## E3 ubiquitin-protein ligase CCNB1IP1 (Ccnb1ip1) in Mus musculus [D3Z3K2]

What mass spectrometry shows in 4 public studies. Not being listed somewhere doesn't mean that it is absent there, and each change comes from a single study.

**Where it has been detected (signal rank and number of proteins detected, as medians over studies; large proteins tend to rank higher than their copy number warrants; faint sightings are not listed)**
- round spermatids — #4000 of 7000 (1 study)
- testis — #5800 of 8400 (1 study)

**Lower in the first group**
- oocytes isolated from mouse ovaries | postnatal day 5 vs day 2 | quantified only in P2 (n=6)
- sorted male germ cells from mouse testis | round spermatids vs late diplotene spermatocytes | 1.6× (n=3)
- testes of postnatal day 14 mice | Stra8-Cre Rnu11 (U11 snRNA) knockout vs control | 1.8× (n=3)